# TRIM39 – E3 ubiquitin-protein ligase TRIM39, Homo sapiens [Q9HCM9]

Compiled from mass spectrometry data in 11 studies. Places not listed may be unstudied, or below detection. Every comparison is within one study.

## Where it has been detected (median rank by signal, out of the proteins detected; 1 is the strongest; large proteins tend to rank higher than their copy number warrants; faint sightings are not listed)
- 2-cell embryo: no. 2600 of 6100 (1 study)
- germinal vesicle oocytes: no. 2800 of 6000 (1 study)
- NCI-H660 cells: no. 5200 of 9500 (1 study)
- induced pluripotent stem cells: no. 5100 of 7700 (2 studies, 5000 to 5200)
- MDA-MB-231 cells: no. 5900 of 9400 (1 study)
- PC-3 cells: no. 6000 of 9000 (1 study)
- D283 Med cells: no. 6700 of 9600 (1 study)

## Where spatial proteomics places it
- nucleus, including speckles: U251 cells

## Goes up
- day 7 of differentiation vs day 0 iPSCs [human Ff-I01 iPSCs differentiated into hepatocyte-like cells in 2D culture]: 1.6× (n=3)

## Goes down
- DMAG-17 (3 days) vs untreated [proliferative early-passage human IMR90 lung fibroblasts]: quantified only in untreated (n=3)
- iPSC-derived endothelial cells (day 21) vs undifferentiated iPSCs [human iPSC-derived endothelial cells vs human induced pluripotent stem cells]: quantified only in iPSC (n=3)

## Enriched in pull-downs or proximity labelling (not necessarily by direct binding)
- wild-type TRIM25 vs no TRIM25 (knockout), mock-infected [TRIM25 co-immunoprecipitations from TRIM25-knockout human 293T cells with doxycycline-inducible TRIM25]: 4.4× (n=3)

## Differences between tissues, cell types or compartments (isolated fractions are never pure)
- nucleus vs cytosol [human neural stem cells]: 9.7× higher (n=4)